ZEAMMB73_Zm00001d033596, Proteasome subunit beta, Zea mays

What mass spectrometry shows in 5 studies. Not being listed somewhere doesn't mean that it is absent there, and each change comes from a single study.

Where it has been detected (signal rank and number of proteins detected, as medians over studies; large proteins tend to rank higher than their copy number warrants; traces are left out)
- root — #940 of 3700 (2 studies, 530 to 1400)
- leaf — #650 of 1700 (1 study)
- root (Zea mays with Herbaspirillum seropedicae) — #620 of 1000 (1 study)

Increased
- leaves of popcorn inbred line P2 (high nitrogen use efficiency) at V6 stage; low nitrogen (10% N) vs high nitrogen (100% N): 2.2-fold (n=3)